Pseudomonas putida PP_4051 (Malto-oligosyltrehalose trehalohydrolase)

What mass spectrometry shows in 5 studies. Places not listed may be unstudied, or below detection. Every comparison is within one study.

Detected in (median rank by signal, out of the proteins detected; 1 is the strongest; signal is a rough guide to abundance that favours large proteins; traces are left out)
* cultured cells [rank 830 of 1900 (4 studies, 480 to 1000)]

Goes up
* fleQ deletion vs parent strain, in engineered Pseudomonas putida KT2440 strain 2162 cells: 3× (n=4)
* acetate vs glucose as carbon source, in Pseudomonas putida KT2440 wild-type strain cultures: 9.7× (n=3)
* glucose with acetate vs glucose alone, in Pseudomonas putida KT2440 wild-type strain cultures: 5.8× (n=3)
* 48 h vs 8 h in deepwell plates, in Pseudomonas putida KT2440 engineered strain 2595: 1.5× (n=3)

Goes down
* gacA deletion vs parent strain, in engineered Pseudomonas putida KT2440 strain 2162 cells: quantified only in parent 2162 (n=4)
* 2 g/L isoprenol vs glucose, in Pseudomonas putida KT2440 wild-type cells carrying plasmid pTE518: 1.8× (n=2)
* gacA E197K and fabB L77P double mutant vs parental strain, both grown in 100 mM acetate, in genome-reduced Pseudomonas putida KT2440 SEM1.4 cells grown on acetate minimal medium: quantified only in Parental (n=4)